Title: rsgA (Small ribosomal subunit biogenesis GTPase RsgA) in Bacillus subtilis

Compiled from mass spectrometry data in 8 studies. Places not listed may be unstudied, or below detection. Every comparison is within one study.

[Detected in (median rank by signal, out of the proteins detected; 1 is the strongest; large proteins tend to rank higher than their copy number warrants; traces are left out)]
- spores | no. 740 of 1500 (2 studies, 610 to 870)
- spores and germinating cells | no. 870 of 1500 (1 study)
- cultured cells | no. 980 of 1800 (4 studies, 890 to 1100)
- pellicle biofilm | no. 1300 of 2500 (1 study)

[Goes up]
- transition phase vs late exponential phase, (p)ppGpp0 mutant, in Bacillus subtilis 168 cells grown in LB: 1.8x (n=4)

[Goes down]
- 20 h vs 8 h of biofilm growth, in pellicle biofilm of Bacillus subtilis NCIB 3610: 2.6x (n=3)
- 32 h vs 8 h of biofilm growth, in pellicle biofilm of Bacillus subtilis NCIB 3610: 2.1x (n=3)